== Palmitoyl-protein thioesterase 1 (PPT1) in Equus caballus ==

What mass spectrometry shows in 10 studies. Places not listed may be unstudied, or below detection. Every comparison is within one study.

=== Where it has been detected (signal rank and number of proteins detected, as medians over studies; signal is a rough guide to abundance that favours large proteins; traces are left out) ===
• yolk sac fluid: no. 290 of 660 (1 study)
• synovial fluid: no. 300 of 670 (1 study)
• myofibroblasts: no. 770 of 3200 (1 study)
• seminal plasma: no. 360 of 550 (1 study)
• articular cartilage: no. 840 of 3000 (1 study)
• superficial digital flexor tendon: no. 1300 of 4600 (1 study)
• deep digital flexor tendon: no. 1200 of 3900 (1 study)
• common digital extensor tendon: no. 1400 of 3800 (1 study)
• left ventricle: no. 1300 of 3600 (2 studies, 1300 to 1400)
• right atrium: no. 1500 of 3900 (2 studies, 1300 to 1700)
• endometrium: no. 1100 of 2000 (1 study)
• right ventricle: no. 1800 of 4600 (1 study)
• left atrium: no. 1500 of 3100 (3 studies, 1400 to 1700)